Title: ABI2, Abl interactor 2, Homo sapiens [Q9NYB9] (entries 1 to 233 of 467)

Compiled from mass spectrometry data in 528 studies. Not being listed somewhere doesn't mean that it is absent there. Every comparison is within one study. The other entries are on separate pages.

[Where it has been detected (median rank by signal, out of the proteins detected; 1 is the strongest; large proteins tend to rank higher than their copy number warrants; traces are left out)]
temporal cortex	no. 550 of 4800 (2 studies, 520 to 580)
motor cortex	no. 500 of 3000 (1 study)
middle temporal gyrus	no. 540 of 3200 (1 study)
dentate gyrus	no. 750 of 4900 (1 study)
sensorimotor cortex	no. 630 of 3200 (1 study)
medulloblastoma tumor	no. 1200 of 8300 (1 study)
iPSC-derived dopaminergic neurons	no. 1300 of 8800 (1 study)
cerebral cortex	no. 1000 of 5500 (5 studies, 500 to 1100)
frontal cortex	no. 900 of 3900 (4 studies, 490 to 1600)
premotor cortex	no. 880 of 3700 (1 study)
brain	no. 1000 of 4700 (5 studies, 760 to 1300)
amygdala	no. 630 of 1700 (1 study)
hippocampus	no. 1000 of 4100 (4 studies, 880 to 1400)
temporal lobe	no. 980 of 3800 (1 study)
MD55A3 cells	no. 1500 of 7700 (1 study)
substantia nigra	no. 1200 of 5000 (2 studies, 1100 to 1300)
entorhinal cortex	no. 1200 of 4800 (1 study)
telencephalic organoids	no. 1300 of 5900 (1 study)
iPSC-derived astrocytes	no. 1400 of 6900 (3 studies, 1400 to 4700)
cerebral organoids	no. 1400 of 6500 (6 studies, 950 to 2000)
perirhinal cortex	no. 1200 of 4900 (1 study)
iPSC-derived retinal pigment epithelium	no. 1600 of 7600 (1 study)
SU-DIPGXIII cells	no. 930 of 2600 (1 study)
platelets	no. 1100 of 3800 (2 studies)
Purkinje cells	no. 1100 of 3400 (1 study)
CA1 region of hippocampus	no. 1400 of 5300 (1 study)
glioblastoma tumor	no. 1100 of 3100 (1 study)
NBL-S cells	no. 1200 of 3900 (1 study)
NLF cells	no. 1200 of 3600 (1 study)
parietal cortex	no. 1200 of 3700 (1 study)
cortical organoids	no. 1400 of 4900 (3 studies, 1000 to 1700)
neural stem cells	no. 1900 of 8400 (2 studies, 1200 to 2500)
SNU-387 cells	no. 1600 of 6300 (2 studies, 1300 to 1900)
prefrontal cortex	no. 830 of 1600 (3 studies, 820 to 1200)
medulloblastoma	no. 1800 of 7700 (2 studies, 1200 to 2400)
KCNR cells	no. 2000 of 8700 (1 study)
Mast97 cells	no. 2000 of 8700 (1 study)
occipital artery	no. 1400 of 4200 (1 study)
Merkel cell carcinoma xenograft tumor (Homo sapiens with Mus musculus)	no. 2200 of 11000 (1 study)
skin tumor	no. 1700 of 6500 (1 study)
occipital cortex	no. 1400 of 3800 (1 study)
glioblastoma cells	no. 1900 of 7200 (3 studies, 370 to 3300)
SH-SY5Y cells	no. 2000 of 7500 (13 studies, middle half 1700 to 2100)
melanoma cells	no. 1900 of 7400 (1 study)
white matter	no. 1300 of 3100 (4 studies, 880 to 2400)
MAST109 cells	no. 2100 of 8700 (1 study)
pluripotent stem cell-derived neurons	no. 1500 of 4100 (1 study)
induced neurons	no. 1800 of 5900 (5 studies, 1200 to 3000)
DLD-1 cells	no. 2100 of 7800 (4 studies, 1600 to 3600)
brain organoids (Homo sapiens with Oropouche virus)	no. 1700 of 5200 (1 study)
cerebellum	no. 1500 of 3700 (5 studies, 1200 to 2200)
neural progenitor cells	no. 2000 of 6500 (4 studies, 1300 to 3600)
stem cell-derived cerebral organoids	no. 1900 of 5600 (1 study)
SK-MEL-239 cells	no. 1700 of 4700 (1 study)
cortical plate	no. 1300 of 2600 (1 study)
cortical neurons	no. 1200 of 2200 (1 study)
colon cancer cells	no. 2000 of 6100 (1 study)
A2780 cells	no. 2100 of 6100 (4 studies, 990 to 2200)
MNT-1 cells	no. 2100 of 5800 (2 studies, 1900 to 2200)
urothelial cells	no. 2300 of 7500 (1 study)
iPSC-derived midbrain dopaminergic neurons	no. 2200 of 6800 (2 studies, 1900 to 2500)
urothelial cells (Homo sapiens with BK polyomavirus)	no. 2400 of 7500 (1 study)
U2OS cells	no. 2400 of 7500 (8 studies, middle half 2300 to 3200)
NB1 cells	no. 2500 of 8300 (2 studies, 2400 to 2700)
frontal lobe	no. 1500 of 3000 (1 study)
CHLA-266 cells	no. 1500 of 2700 (1 study)
brainstem organoids	no. 1500 of 3000 (1 study)
U251 cells	no. 2100 of 5400 (3 studies, 1600 to 3000)
iPSC-derived neurons	no. 2400 of 6800 (4 studies, 2000 to 4500)
temporal artery	no. 1900 of 4200 (1 study)
K029A cells	no. 2400 of 6600 (1 study)
WM239A cells	no. 2500 of 7200 (1 study)
HaCaT cells (Homo sapiens with Human alphaherpesvirus 1)	no. 2200 of 5800 (1 study)
granulosa cells	no. 2200 of 5700 (1 study)
NCI-H23 cells	no. 2300 of 6100 (2 studies, 2200 to 2400)
fibroblasts (Homo sapiens with Human betaherpesvirus 5)	no. 2500 of 6900 (1 study)
BT-474 cells	no. 2500 of 7300 (2 studies, 1900 to 3200)
double-positive cells	no. 2300 of 5800 (1 study)
iPSC-derived midbrain progenitor cells	no. 2400 of 6700 (1 study)
breast	no. 2600 of 7300 (1 study)
LX-2 cells	no. 2600 of 7300 (2 studies, 2500 to 2700)
LGG275 astrocytoma cells	no. 2200 of 5300 (1 study)
PSN1 cells	no. 2900 of 8900 (1 study)
ventricular zone	no. 1600 of 2600 (1 study)
neurons	no. 2300 of 5800 (1 study)
high-grade glioma	no. 1800 of 3500 (2 studies, 1400 to 2200)
GSC456 glioblastoma stem cells	no. 2600 of 7000 (1 study)
embryonic stem cells	no. 2600 of 6900 (5 studies, 1700 to 3600)
Kasumi-1 cells	no. 2000 of 4200 (1 study)
BLM cells	no. 2800 of 7700 (1 study)
SK-MEL-28 cells	no. 3300 of 11000 (1 study)
SK-N-BE(2) cells	no. 2600 of 6600 (2 studies, 2300 to 2800)
BT-549 cells	no. 2700 of 7000 (3 studies, 1900 to 2800)
neural stem cell spheroids	no. 1600 of 2600 (1 study)
SaOS-2 cells	no. 2700 of 7000 (1 study)
Ishikawa cells	no. 2700 of 6800 (1 study)
pancreatic cancer cells	no. 2700 of 7000 (2 studies)
olfactory bulb	no. 1800 of 3000 (2 studies, 1400 to 2200)
T47D cells	no. 2500 of 5800 (2 studies, 2000 to 3000)
HFF-1 cells	no. 2800 of 7200 (2 studies, 2400 to 3100)
renal proximal tubular epithelial cells (Homo sapiens with BK polyomavirus)	no. 2800 of 7500 (1 study)
MDA-MB-468 cells	no. 3000 of 8800 (2 studies, 2400 to 3700)
PC-3 cells	no. 2700 of 6900 (7 studies, 1000 to 3100)
Flp-In T-REx 293 cells	no. 3000 of 8300 (1 study)
Panc-1 cells	no. 2700 of 6600 (5 studies, 2100 to 3800)
dermal microvascular endothelial cells	no. 2700 of 6700 (2 studies, 2200 to 3200)
iPSC-derived cortical neurons	no. 2500 of 5500 (2 studies, 2100 to 2900)
EA.hy926 cells	no. 2900 of 7900 (2 studies, 2600 to 3300)
renal proximal tubular epithelial cells	no. 2900 of 7500 (1 study)
induced pluripotent stem cells	no. 2900 of 7700 (14 studies, middle half 2200 to 3600)
hESC-derived organoids	no. 2800 of 7200 (1 study)
SK-N-BE(2) cells (Homo sapiens with Human alphaherpesvirus 3)	no. 2500 of 5600 (1 study)
diffuse intrinsic pontine glioma cells	no. 1700 of 2600 (1 study)
HaCaT cells	no. 3000 of 7700 (2 studies, 2300 to 3600)
choroid plexus organoids	no. 2700 of 6300 (1 study)
patient-derived glioblastoma cells	no. 2200 of 4100 (1 study)
cancer cell lines	no. 2800 of 6900 (2 studies, 1400 to 4300)
MCF10A cells	no. 3000 of 7400 (3 studies, 2500 to 3300)
HT-29 cells	no. 3100 of 8300 (4 studies, 2200 to 4100)
kidney organoids	no. 2200 of 3800 (2 studies, 2100 to 2200)
OVCAR-3 cells	no. 3200 of 8700 (2 studies, 2100 to 4400)
glioma stem cells	no. 3200 of 8500 (2 studies, 2900 to 3500)
RPE1 cells	no. 2300 of 4200 (2 studies, 1800 to 2800)
prostate cancer cells	no. 3200 of 8400 (2 studies, 1500 to 4900)
SK-OV-3 cells	no. 2500 of 4800 (3 studies, 1500 to 2900)
HEK293 cells	no. 3000 of 7100 (26 studies, middle half 2400 to 3500)
1321N1 cells	no. 3700 of 11000 (1 study)
AC16 cells	no. 2900 of 6500 (2 studies, 2600 to 3200)
LPS141 cells	no. 2900 of 6600 (1 study)
VL-17A cells	no. 2800 of 6100 (1 study)
iPSC-derived neural cells	no. 3300 of 8300 (1 study)
HUVEC	no. 3400 of 8900 (2 studies, 2800 to 4000)
TT cells	no. 3300 of 8100 (1 study)
Expi293F cells	no. 2100 of 3400 (1 study)
pancreatic neuroendocrine neoplasm	no. 3100 of 7000 (1 study)
MCF-7 cells	no. 3100 of 7200 (11 studies, middle half 2800 to 4000)
QBI-293 cells	no. 3100 of 7000 (1 study)
lymphoma cell lines	no. 3500 of 9100 (1 study)
urinary bladder	no. 2500 of 4600 (1 study)
stem cell-derived islets	no. 2500 of 4700 (1 study)
HMC3 cells	no. 3300 of 8100 (2 studies, 2600 to 4000)
SK-N-BE(2)-C cells	no. 2500 of 4700 (1 study)
articular chondrocytes	no. 3200 of 7200 (1 study)
NT2-D1 cells	no. 2600 of 4800 (1 study)
colon organoids	no. 3200 of 7500 (1 study)
BT40 cells	no. 2500 of 4600 (1 study)
HepG2 cells	no. 3300 of 7800 (12 studies, middle half 2800 to 4300)
A375 cells	no. 3000 of 6200 (9 studies, middle half 2800 to 3800)
HEK293A cells	no. 2500 of 4400 (1 study)
dental pulp stem cells	no. 2500 of 4400 (1 study)
NCI-H1975 cells	no. 3400 of 7900 (1 study)
right atrium	no. 2700 of 5200 (1 study)
iPSC-derived cardiomyocytes	no. 3100 of 6500 (3 studies, 2800 to 3300)
midbrain organoids	no. 2500 of 4400 (2 studies, 760 to 4300)
iPSC-derived podocytes	no. 2200 of 3400 (1 study)
aortic smooth muscle cells	no. 2800 of 5300 (1 study)
neuroepithelial stem cells	no. 2200 of 3200 (1 study)
HCT-15 cells	no. 2900 of 5900 (2 studies, 2300 to 3600)
BE(2)-C cells	no. 2800 of 5400 (2 studies, 1400 to 4300)
fibroblasts (Homo sapiens with human cytomegalovirus)	no. 3100 of 6600 (1 study)
U-87 MG cells	no. 3400 of 7900 (2 studies, 3200 to 3700)
cholangiocytes	no. 3400 of 7500 (1 study)
HEK293T cells	no. 3100 of 6300 (25 studies, middle half 2500 to 3900)
KURAMOCHI cells	no. 2800 of 5100 (1 study)
HFFF-TERT fibroblasts (Homo sapiens with Human betaherpesvirus 5)	no. 3300 of 7000 (2 studies, 3200 to 3300)
EGI-1 cells	no. 3000 of 5800 (1 study)
SK-N-SH cells (Homo sapiens with Severe acute respiratory syndrome coronavirus 2)	no. 2700 of 4600 (1 study)
thoracic aorta	no. 3200 of 6800 (1 study)
pheochromocytoma cells	no. 2400 of 3600 (1 study)
MFM223 and MDA-MB-231 cells	no. 3300 of 6900 (1 study)
SKOV3-IP1 cells	no. 3100 of 6300 (1 study)
pericytes (Homo sapiens with Severe acute respiratory syndrome coronavirus 2)	no. 3200 of 6500 (1 study)
Hs 578T cells	no. 2900 of 5500 (1 study)
brainstem	no. 2500 of 4000 (1 study)
differentiated neural progenitor cells	no. 3100 of 5900 (1 study)
endothelial colony forming cells	no. 3600 of 8300 (1 study)
A431 cells	no. 3600 of 8000 (2 studies, 3000 to 4200)
HEL cells	no. 3000 of 5500 (1 study)
H9 embryonic stem cells	no. 2700 of 4600 (1 study)
HAP1 cells	no. 3400 of 7100 (9 studies, middle half 2700 to 3600)
HFFF-TERT fibroblasts (Homo sapiens with Vaccinia virus)	no. 3400 of 6900 (2 studies, 3300 to 3400)
ERα-CALUX cells	no. 2800 of 4700 (1 study)
OV81.2 cells	no. 3400 of 7200 (1 study)
SK-MEL-147 cells	no. 3600 of 8000 (1 study)
pericytes (Homo sapiens with Human immunodeficiency virus 1 with Severe acute respiratory syndrome coronavirus 2)	no. 3300 of 6500 (1 study)
HFFF-TERT fibroblasts	no. 3400 of 6900 (2 studies)
VCaP cells	no. 3200 of 6300 (2 studies, 2000 to 4500)
bladder cancer cell lines	no. 2900 of 4900 (1 study)
cardiac organoids	no. 3300 of 6600 (1 study)
lung adenocarcinoma cells	no. 3500 of 7100 (2 studies, 3300 to 3600)
hTERT RPE-1 cells	no. 3600 of 7800 (2 studies, 2700 to 4600)
bone marrow mesenchymal stromal cells	no. 3100 of 5800 (1 study)
head and neck squamous cell carcinoma tumor	no. 4000 of 9200 (1 study)
ovarian tumor	no. 3700 of 8100 (2 studies, 3200 to 4300)
22Rv1 cells	no. 3100 of 5600 (6 studies, 1200 to 4000)
NCI-H292 cells	no. 3300 of 6000 (1 study)
iPSC-derived cardiomyocyte differentiation culture	no. 2800 of 4400 (1 study)
Caco-2 cells	no. 2900 of 4700 (2 studies, 2600 to 3200)
osteosarcoma cells	no. 3600 of 7100 (1 study)
dermal fibroblasts	no. 3300 of 5800 (6 studies, 2200 to 4400)
valve interstitial cells	no. 3700 of 7600 (1 study)
HUVEC-CS cells	no. 3300 of 5900 (1 study)
adrenal gland	no. 3600 of 6900 (2 studies, 3200 to 3900)
mesenchymal stem cells	no. 3600 of 6900 (2 studies, 3200 to 4000)
MOLT-4 cells	no. 3100 of 5000 (1 study)
Jurkat cells	no. 3700 of 7500 (7 studies, 2900 to 4500)
bone marrow mesenchymal stem cells	no. 3600 of 7100 (1 study)
SW480 cells	no. 3900 of 7900 (5 studies, 2000 to 4300)
DKFZ-BT66 cells	no. 3300 of 5700 (1 study)
SW620 cells	no. 3700 of 7200 (2 studies, 3300 to 4200)
giant cell tumor of bone cells	no. 3700 of 7000 (1 study)
CaOV3 cells	no. 3100 of 5000 (1 study)
MDA-MB-231 cells	no. 3500 of 6400 (11 studies, middle half 3000 to 4200)
SEM cells	no. 4000 of 8100 (1 study)
OVCAR-8 cells	no. 3500 of 6000 (1 study)
293T cells	no. 3900 of 7600 (1 study)
SUM159PT cells	no. 3400 of 6000 (4 studies, 2600 to 4400)
embryoid bodies	no. 3800 of 7200 (1 study)
iPSC-derived cardiac cells	no. 3700 of 6800 (1 study)
synovial fibroblasts	no. 3500 of 6000 (1 study)
BJ-5ta cells	no. 3600 of 6400 (1 study)
A549 cells	no. 3900 of 7300 (15 studies, middle half 3000 to 4900)
DKFZ-BT40 cells	no. 3400 of 5600 (1 study)
293T cells (Homo sapiens with Severe acute respiratory syndrome coronavirus 2)	no. 3900 of 7600 (1 study)
KM12 cells	no. 3700 of 6700 (1 study)
liver endothelial cells	no. 4200 of 8400 (1 study)
aortic endothelial cells	no. 4200 of 8600 (1 study)
anterior lens capsule	no. 3400 of 5500 (1 study)
HFF-1 cells (Homo sapiens with Human betaherpesvirus 5)	no. 3300 of 5100 (1 study)
THP-1 macrophages	no. 3400 of 5500 (3 studies, 3100 to 4100)
AML cells	no. 3800 of 6600 (1 study)
osteoblasts	no. 3900 of 7100 (1 study)
143B cells	no. 3100 of 4500 (1 study)